## ftsY – Signal recognition particle receptor FtsY, Methanococcus maripaludis

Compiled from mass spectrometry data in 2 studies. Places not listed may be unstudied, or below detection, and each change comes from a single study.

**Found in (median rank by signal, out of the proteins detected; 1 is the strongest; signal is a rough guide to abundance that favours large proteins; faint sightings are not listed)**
cultured cells; #370 of 1200 (2 studies, 310 to 430)

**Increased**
HR2 coculture sample 300 vs ancestral coculture [syntrophic coculture of Methanococcus maripaludis and Desulfovibrio vulgaris]: 7.4-fold (n=5)
HR2 coculture sample 1000 vs ancestral coculture [syntrophic coculture of Methanococcus maripaludis and Desulfovibrio vulgaris]: 5.2-fold (n=5)